Muc1 – Mucin-1 in Rattus norvegicus

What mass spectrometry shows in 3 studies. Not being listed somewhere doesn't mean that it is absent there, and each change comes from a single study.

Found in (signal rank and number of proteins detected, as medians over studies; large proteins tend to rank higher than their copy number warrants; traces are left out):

- bronchoalveolar lavage fluid — #450 of 1100 (1 study)
- kidney tubules — #2400 of 5900 (1 study)

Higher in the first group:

- 24 h after oleic acid vs before treatment, in lung tissue of rats: 2.6× (n=3)

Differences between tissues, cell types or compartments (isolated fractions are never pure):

- tubules vs glomeruli, after ex vivo perifusion, in Rattus norvegicus: 10× higher (n=3)